**Arabidopsis thaliana At5g47840, Adenylate kinase 2, chloroplastic**

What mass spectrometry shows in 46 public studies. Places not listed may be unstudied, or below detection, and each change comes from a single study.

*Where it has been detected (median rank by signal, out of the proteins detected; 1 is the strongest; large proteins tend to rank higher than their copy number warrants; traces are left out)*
  leaf  #820 of 2600 (13 studies, middle half 590 to 950)
  whole plant  #1100 of 4600 (5 studies, 480 to 2400)
  rosette  #960 of 3100 (4 studies, 650 to 1200)
  seedling  #1100 of 3900 (18 studies, middle half 870 to 1600)
  shoot  #1400 of 5200 (4 studies, 1000 to 3900)
  seedling (Arabidopsis thaliana with Actinacidiphila cocklensis)  #1600 of 2400 (1 study)
  seedling (Arabidopsis thaliana with Actinacidiphila bryophytorum)  #1600 of 2400 (1 study)
  seed  #3500 of 7800 (1 study)
  root  #3700 of 7800 (2 studies, 3500 to 3800)

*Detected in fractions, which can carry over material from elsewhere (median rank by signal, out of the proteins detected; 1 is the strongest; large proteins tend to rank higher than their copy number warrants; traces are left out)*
  chloroplasts  #640 of 3700 (1 study)

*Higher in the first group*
  whole seedlings of Arabidopsis thaliana Col-0 grown 3 days in the dark; 24 h white light vs 0 h (etiolated): 2.6-fold (n=3)
  whole seedlings of Arabidopsis thaliana Col-0 grown 3 days in the dark; 48 h white light vs 0 h (etiolated): 3.7-fold (n=3)
  whole seedlings of Arabidopsis thaliana Col-0 grown 3 days in the dark; 72 h white light vs 0 h (etiolated): 4.9-fold (n=3)
  whole seedlings of Arabidopsis thaliana Col-0 grown 3 days in the dark; 96 h white light vs 0 h (etiolated): 4.7-fold (n=3)
  Arabidopsis thaliana cell suspension cultures; light-grown vs dark-grown: 2.1-fold (n=4)

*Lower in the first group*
  leaves of 5-week-old Arabidopsis thaliana Col-0 plants; deg1 mutant vs wild type, normal light: 2-fold (n=4)
  leaves of 5-week-old Arabidopsis thaliana Col-0 plants; 8 h high light vs normal light: 2.2-fold (n=4)
  seedlings of Arabidopsis thaliana Col-0; gun1-101 clpc1 double mutant (20 days) vs wild type (11 days): 2.7-fold (n=3)
  3-day-old Arabidopsis thaliana seedlings; bpg2 mutant with heterozygous uS10c deletion vs wild type: 5.2-fold (n=3)
  6-day-old Arabidopsis thaliana gun1-102 mutant seedlings; lincomycin vs untreated, in gun1-102 mutant: quantified only in gun1 control (n=3)
  Arabidopsis thaliana plants; nitrogen starvation vs control with nitrogen, in atg5 knockout: 2.2-fold (n=4)
  Arabidopsis thaliana plants; carbon starvation vs control with carbon, in atg7 knockout: 1.5-fold (n=4)
  Arabidopsis thaliana plants; nitrogen starvation vs control with nitrogen, in atg7 knockout: 2.2-fold (n=4)
  Arabidopsis thaliana plants; nitrogen starvation vs control with nitrogen, in atg8 nine-gene mutant: 2.1-fold (n=4)